== Protein content of normal human brain tissue from autopsy (rows 1–240 of 3844) ==

Brain tissue from an unspecified region was collected at autopsy from histologically normal individuals, pooled, and analysed by label-free LC-MS/MS. Proteins were ranked by peak area.

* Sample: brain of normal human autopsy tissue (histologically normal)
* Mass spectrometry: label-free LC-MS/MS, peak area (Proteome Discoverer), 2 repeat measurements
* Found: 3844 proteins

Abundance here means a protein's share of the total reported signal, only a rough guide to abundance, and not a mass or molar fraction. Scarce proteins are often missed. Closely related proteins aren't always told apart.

Rank,Symbol,Name,Amount (%),Found in
1,TUBA1C,Tubulin alpha-1C chain,2.5,2/2
2,TUBA4A,Tubulin alpha-4A chain,2.4,2/2
3,TUBA8,Tubulin alpha-8 chain,2.3,2/2
4,HBB,Hemoglobin subunit beta,2.1,2/2
5,ACTB,"Actin, cytoplasmic 1",1.9,2/2
6,GAPDH,Glyceraldehyde-3-phosphate dehydrogenase,1.5,2/2
7,PLP1,Myelin proteolipid protein,1.4,2/2
8,MBP,Myelin basic protein,1.3,2/2
9,HBD,Hemoglobin subunit delta,1.3,2/2
10,ACTA2,"Actin, aortic smooth muscle",1.1,2/2
11,DPYSL2,Dihydropyrimidinase-related protein 2,1.1,2/2
12,TUBB,Tubulin beta chain,1.1,2/2
13,TUBB2A,Tubulin beta-2A chain,1.1,2/2
14,TUBB2B,Tubulin beta-2B chain,1.1,2/2
15,TUBB4B,Tubulin beta-4B chain,1.1,2/2
16,TUBB4A,Tubulin beta-4A chain,1,2/2
17,CKB,Creatine kinase B-type,0.93,2/2
18,TUBB3,Tubulin beta-3 chain,0.89,2/2
19,GFAP,Glial fibrillary acidic protein,0.85,2/2
20,TUBB6,Tubulin beta-6 chain,0.66,2/2
21,ACTBL2,Beta-actin-like protein 2,0.66,2/2
22,PKM,Pyruvate kinase PKM,0.62,2/2
23,HBA1,Hemoglobin subunit alpha,0.61,2/2
24,ENO2,Gamma-enolase,0.53,2/2
25,ALB,Albumin,0.52,2/2
26,CALM2,Calmodulin-2,0.52,2/2
27,ENO1,Alpha-enolase,0.51,2/2
28,GNAO1,Guanine nucleotide-binding protein G(o) subunit alpha,0.5,2/2
29,YWHAZ,14-3-3 protein zeta/delta,0.48,2/2
30,ATP5F1B,"ATP synthase F(1) complex subunit beta, mitochondrial",0.44,2/2
31,ATP1A3,Sodium/potassium-transporting ATPase subunit alpha-3,0.42,2/2
32,ATP1A1,Sodium/potassium-transporting ATPase subunit alpha-1,0.42,2/2
33,MDH2,"Malate dehydrogenase, mitochondrial",0.41,2/2
34,NEFM,Neurofilament medium polypeptide,0.39,2/2
35,HSPA8,Heat shock cognate 71 kDa protein,0.39,2/2
36,GNAL,Guanine nucleotide-binding protein G(olf) subunit alpha,0.38,2/2
37,HSPA2,Heat shock-related 70 kDa protein 2,0.38,2/2
38,ALDOA,Fructose-bisphosphate aldolase A,0.37,2/2
39,MDH1,"Malate dehydrogenase, cytoplasmic",0.37,2/2
40,ATP1B1,Sodium/potassium-transporting ATPase subunit beta-1,0.37,2/2
41,UCHL1,Ubiquitin carboxyl-terminal hydrolase isozyme L1,0.35,2/2
42,NEFL,Neurofilament light polypeptide,0.35,2/2
43,ATP1A2,Sodium/potassium-transporting ATPase subunit alpha-2,0.35,2/2
44,PPIA,Peptidyl-prolyl cis-trans isomerase A,0.35,2/2
45,ENO3,Beta-enolase,0.35,2/2
46,H2AC20,Histone H2A type 2-C,0.34,2/2
47,H2AC6,Histone H2A type 1-C,0.34,2/2
48,SLC25A31,ADP/ATP translocase 4,0.32,2/2
49,DES,Desmin,0.31,2/2
50,PGK1,Phosphoglycerate kinase 1,0.31,2/2
51,ATP5F1A,"ATP synthase F(1) complex subunit alpha, mitochondrial",0.3,2/2
52,PEBP1,Phosphatidylethanolamine-binding protein 1,0.3,2/2
53,ALDOC,Fructose-bisphosphate aldolase C,0.3,2/2
54,VCAN,Versican core protein,0.29,2/2
55,YWHAE,14-3-3 protein epsilon,0.29,2/2
56,PRDX2,Peroxiredoxin-2,0.28,2/2
57,H2AZ1,Histone H2A.Z,0.28,2/2
58,INA,Alpha-internexin,0.27,2/2
59,VIM,Vimentin,0.27,2/2
60,KRT85,"Keratin, type II cuticular Hb5",0.27,2/2
61,KRT79,"Keratin, type II cytoskeletal 79",0.27,2/2
62,CAMK2A,Calcium/calmodulin-dependent protein kinase type II subunit alpha,0.26,2/2
63,PRDX1,Peroxiredoxin-1,0.26,2/2
64,GNAI1,Guanine nucleotide-binding protein G(i) subunit alpha-1,0.26,2/2
65,PGAM1,Phosphoglycerate mutase 1,0.25,2/2
66,H4C1,Histone H4,0.25,2/2
67,SLC25A6,ADP/ATP translocase 3,0.25,2/2
68,SLC25A5,ADP/ATP translocase 2,0.25,2/2
69,YWHAG,14-3-3 protein gamma,0.25,2/2
70,LDHB,L-lactate dehydrogenase B chain,0.25,2/2
71,GNAI2,Guanine nucleotide-binding protein G(i) subunit alpha-2,0.25,2/2
72,GNAI3,Guanine nucleotide-binding protein G(i) subunit alpha-3,0.24,2/2
73,H2AX,Histone H2AX,0.24,2/2
74,ATP12A,Potassium-transporting ATPase alpha chain 2,0.24,2/2
75,CNP,"2',3'-cyclic-nucleotide 3'-phosphodiesterase",0.23,2/2
76,SLC25A4,ADP/ATP translocase 1,0.23,2/2
77,HSPA1B,Heat shock 70 kDa protein 1B,0.23,2/2
78,HSP90AA1,Heat shock protein HSP 90-alpha,0.22,2/2
79,SPTAN1,"Spectrin alpha chain, non-erythrocytic 1",0.22,2/2
80,HSPA6,Heat shock 70 kDa protein 6,0.22,2/2
81,TPI1,Triosephosphate isomerase,0.21,2/2
82,PSAP,Prosaposin,0.21,2/2
83,STXBP1,Syntaxin-binding protein 1,0.21,2/2
84,CLTC,Clathrin heavy chain 1,0.21,2/2
85,BASP1,Brain acid soluble protein 1,0.21,2/2
86,HSPA1L,Heat shock 70 kDa protein 1-like,0.21,2/2
87,NEFH,Neurofilament heavy polypeptide,0.21,2/2
88,GPM6A,Neuronal membrane glycoprotein M6-a,0.2,2/2
89,GNB1,Guanine nucleotide-binding protein G(I)/G(S)/G(T) subunit beta-1,0.2,2/2
90,LDHA,L-lactate dehydrogenase A chain,0.19,2/2
91,SYN1,Synapsin-1,0.18,2/2
92,CAMK2B,Calcium/calmodulin-dependent protein kinase type II subunit beta,0.18,2/2
93,GNAS,Guanine nucleotide-binding protein G(s) subunit alpha isoforms XLas,0.18,2/2
94,HSP90AB1,Heat shock protein HSP 90-beta,0.18,2/2
95,H2AC21,Histone H2A type 2-B,0.17,2/2
96,CAMK2G,Calcium/calmodulin-dependent protein kinase type II subunit gamma,0.17,2/2
97,GNA13,Guanine nucleotide-binding protein subunit alpha-13,0.17,2/2
98,ACO2,"Aconitate hydratase, mitochondrial",0.17,2/2
99,GAP43,Neuromodulin,0.17,2/2
100,GLUD1,"Glutamate dehydrogenase 1, mitochondrial",0.16,2/2
101,GLUD2,"Glutamate dehydrogenase 2, mitochondrial",0.16,2/2
102,SLC1A2,Excitatory amino acid transporter 2,0.16,2/2
103,SOD1,Superoxide dismutase [Cu-Zn],0.16,2/2
104,THY1,Thy-1 membrane glycoprotein,0.16,2/2
105,STX1B,Syntaxin-1B,0.15,2/2
106,CAMK2D,Calcium/calmodulin-dependent protein kinase type II subunit delta,0.15,2/2
107,CFL1,Cofilin-1,0.15,2/2
108,DNM1,Dynamin-1,0.15,2/2
109,USP17L5,Ubiquitin carboxyl-terminal hydrolase 17-like protein 5,0.15,1/2
110,SYN2,Synapsin-2,0.15,2/2
111,GOT2,"Aspartate aminotransferase, mitochondrial",0.14,2/2
112,GDI1,Rab GDP dissociation inhibitor alpha,0.14,2/2
113,GNB2,Guanine nucleotide-binding protein G(I)/G(S)/G(T) subunit beta-2,0.14,2/2
114,KRT6A,"Keratin, type II cytoskeletal 6A",0.14,2/2
115,KRT6B,"Keratin, type II cytoskeletal 6B",0.14,2/2
116,KRT5,"Keratin, type II cytoskeletal 5",0.14,2/2
117,PGAM2,Phosphoglycerate mutase 2,0.14,2/2
118,GPI,Glucose-6-phosphate isomerase,0.14,2/2
119,QDPR,Dihydropteridine reductase,0.14,2/2
120,CLTCL1,Clathrin heavy chain 2,0.13,2/2
121,EEF1A2,Elongation factor 1-alpha 2,0.13,2/2
122,SEPTIN7,Septin-7,0.13,2/2
123,SYP,Synaptophysin,0.13,2/2
124,CS,"Citrate synthase, mitochondrial",0.13,2/2
125,GOT1,"Aspartate aminotransferase, cytoplasmic",0.13,2/2
126,EEF1A1,Elongation factor 1-alpha 1,0.13,2/2
127,NCAM1,Neural cell adhesion molecule 1,0.13,2/2
128,SH3GL2,Endophilin-A1,0.13,2/2
129,VDAC1,Non-selective voltage-gated ion channel VDAC1,0.12,2/2
130,DNM3,Dynamin-3,0.12,2/2
131,RAB43,Ras-related protein Rab-43,0.12,2/2
132,RAB30,Ras-related protein Rab-30,0.12,2/2
133,SPTBN1,"Spectrin beta chain, non-erythrocytic 1",0.12,2/2
134,MIF,Macrophage migration inhibitory factor,0.12,2/2
135,ATP6V1B2,"V-type proton ATPase subunit B, brain isoform",0.12,2/2
136,CKMT2,"Creatine kinase S-type, mitochondrial",0.12,2/2
137,RAB1B,Ras-related protein Rab-1B,0.12,2/2
138,RAB1A,Ras-related protein Rab-1A,0.12,2/2
139,ATP6V1A,V-type proton ATPase catalytic subunit A,0.12,2/2
140,TUBB8,Tubulin beta-8 chain,0.12,2/2
141,VAMP2,Vesicle-associated membrane protein 2,0.12,2/2
142,SNAP91,Clathrin coat assembly protein AP180,0.11,2/2
143,VDAC2,Non-selective voltage-gated ion channel VDAC2,0.11,2/2
144,MAP1B,Microtubule-associated protein 1B,0.11,2/2
145,KRT7,"Keratin, type II cytoskeletal 7",0.11,2/2
146,KRT8,"Keratin, type II cytoskeletal 8",0.11,2/2
147,RAB3A,Ras-related protein Rab-3A,0.11,2/2
148,TNR,Tenascin-R,0.11,2/2
149,SLC1A3,Excitatory amino acid transporter 1,0.11,2/2
150,GLUL,Glutamine synthetase,0.11,2/2
151,PPP3CA,Protein phosphatase 3 catalytic subunit alpha,0.11,2/2
152,TPPP,Tubulin polymerization-promoting protein,0.11,2/2
153,MOG,Myelin-oligodendrocyte glycoprotein,0.11,2/2
154,PRDX5,"Peroxiredoxin-5, mitochondrial",0.11,2/2
155,RAB15,Ras-related protein Rab-15,0.11,2/2
156,SYNGR1,Synaptogyrin-1,0.11,2/2
157,RAB3D,Ras-related protein Rab-3D,0.11,2/2
158,CBR1,Carbonyl reductase [NADPH] 1,0.11,2/2
159,DNM2,Dynamin-2,0.1,2/2
160,PICALM,Phosphatidylinositol-binding clathrin assembly protein,0.1,2/2
161,SYT1,Synaptotagmin-1,0.1,2/2
162,GNB4,Guanine nucleotide-binding protein subunit beta-4,0.1,2/2
163,NSF,Vesicle-fusing ATPase,0.1,2/2
164,SNCA,Alpha-synuclein,0.099,2/2
165,TUBB1,Tubulin beta-1 chain,0.098,2/2
166,PPP3CB,Serine/threonine-protein phosphatase 2B catalytic subunit beta isoform,0.098,2/2
167,PARK7,Parkinson disease protein 7,0.096,2/2
168,COX6A1,"Cytochrome c oxidase subunit 6A1, mitochondrial",0.096,2/2
169,ATP4A,Potassium-transporting ATPase alpha chain 1,0.096,2/2
170,CD81,CD81 antigen,0.095,2/2
171,RAC1,Ras-related C3 botulinum toxin substrate 1,0.095,2/2
172,PPP2R1A,Serine/threonine-protein phosphatase 2A 65 kDa regulatory subunit A alpha isoform,0.093,2/2
173,CNTN1,Contactin-1,0.093,2/2
174,ALDH2,"Aldehyde dehydrogenase, mitochondrial",0.092,2/2
175,HK1,Hexokinase-1,0.092,2/2
176,FSCN1,Fascin,0.091,2/2
177,CRYAB,Alpha-crystallin B chain,0.091,2/2
178,RAB3C,Ras-related protein Rab-3C,0.09,2/2
179,RAB13,Ras-related protein Rab-13,0.089,2/2
180,RAB3B,Ras-related protein Rab-3B,0.087,2/2
181,CKMT1A,"Creatine kinase U-type, mitochondrial",0.087,2/2
182,CFL2,Cofilin-2,0.086,2/2
183,VSNL1,Visinin-like protein 1,0.086,2/2
184,RAC2,Ras-related C3 botulinum toxin substrate 2,0.085,2/2
185,RAC3,Ras-related C3 botulinum toxin substrate 3,0.085,2/2
186,ARHGDIA,Rho GDP-dissociation inhibitor 1,0.083,2/2
187,GDI2,Rab GDP dissociation inhibitor beta,0.083,2/2
188,TRAP1,"Heat shock protein 75 kDa, mitochondrial",0.082,2/2
189,SNCB,Beta-synuclein,0.081,2/2
190,CA2,Carbonic anhydrase 2,0.081,2/2
191,RAB10,Ras-related protein Rab-10,0.081,2/2
192,HSPD1,"60 kDa heat shock protein, mitochondrial",0.081,2/2
193,YWHAB,14-3-3 protein beta/alpha,0.081,2/2
194,RAB8B,Ras-related protein Rab-8B,0.079,2/2
195,RAB8A,Ras-related protein Rab-8A,0.079,2/2
196,CBR3,Carbonyl reductase [NADPH] 3,0.079,2/2
197,PRDX6,Peroxiredoxin-6,0.079,2/2
198,CRMP1,Dihydropyrimidinase-related protein 1,0.077,2/2
199,COX4I1,"Cytochrome c oxidase subunit 4 isoform 1, mitochondrial",0.077,2/2
200,PACSIN1,Protein kinase C and casein kinase substrate in neurons protein 1,0.075,2/2
201,HSPA9,"Stress-70 protein, mitochondrial",0.075,2/2
202,ACTN4,Alpha-actinin-4,0.075,2/2
203,ACTN1,Alpha-actinin-1,0.075,2/2
204,MAPT,Microtubule-associated protein tau,0.075,2/2
205,VDAC3,Non-selective voltage-gated ion channel VDAC3,0.074,2/2
206,HAPLN2,Hyaluronan and proteoglycan link protein 2,0.074,2/2
207,IDH3A,"Isocitrate dehydrogenase [NAD] subunit alpha, mitochondrial",0.073,2/2
208,S100B,Protein S100-B,0.072,2/2
209,RAB35,Ras-related protein Rab-35,0.072,2/2
210,STX2,Syntaxin-2,0.072,2/2
211,BCAN,Brevican core protein,0.072,2/2
212,YWHAH,14-3-3 protein eta,0.071,2/2
213,HSP90AB3P,Putative heat shock protein HSP 90-beta-3,0.071,2/2
214,CD9,CD9 antigen,0.071,2/2
215,DYNLL1,"Dynein light chain 1, cytoplasmic",0.071,2/2
216,COX5B,"Cytochrome c oxidase subunit 5B, mitochondrial",0.07,2/2
217,ATP5PO,"ATP synthase peripheral stalk subunit OSCP, mitochondrial",0.07,2/2
218,HKDC1,Hexokinase HKDC1,0.069,2/2
219,PFN1,Profilin-1,0.069,2/2
220,PRDX3,"Thioredoxin-dependent peroxide reductase, mitochondrial",0.068,2/2
221,GSTP1,Glutathione S-transferase P,0.068,2/2
222,UQCRC1,"Cytochrome b-c1 complex subunit 1, mitochondrial",0.067,2/2
223,ATP6V0A1,V-type proton ATPase 116 kDa subunit a 1,0.067,2/2
224,STX1A,Syntaxin-1A,0.067,2/2
225,HSPA5,Endoplasmic reticulum chaperone BiP,0.067,2/2
226,ATP6V0D1,V-type proton ATPase subunit d 1,0.067,2/2
227,YWHAQ,14-3-3 protein theta,0.067,2/2
228,CNDP2,Cytosolic non-specific dipeptidase,0.065,2/2
229,UQCRC2,"Cytochrome b-c1 complex subunit 2, mitochondrial",0.065,2/2
230,SLC25A3,Solute carrier family 25 member 3,0.065,2/2
231,NFASC,Neurofascin,0.064,2/2
232,HSPA12A,Heat shock 70 kDa protein 12A,0.063,2/2
233,UBA1,Ubiquitin-like modifier-activating enzyme 1,0.063,2/2
234,RAB14,Ras-related protein Rab-14,0.061,2/2
235,ABAT,"4-aminobutyrate aminotransferase, mitochondrial",0.061,2/2
236,SFN,14-3-3 protein sigma,0.061,2/2
237,MAP2,Microtubule-associated protein 2,0.061,2/2
238,VCP,Transitional endoplasmic reticulum ATPase,0.06,2/2
239,NAPB,Beta-soluble NSF attachment protein,0.06,2/2
240,HSP90AA5P,Putative heat shock protein HSP 90-alpha A5,0.06,2/2

Tubulins, CKB, DPYSL2 and the neuronal Na+/K+-ATPase alpha-3 subunit are prominent, together with myelin basic protein, proteolipid protein and GFAP. Hemoglobin chains and albumin indicate blood retained in the tissue. Because the region was not specified, the balance between grey and white matter is unknown.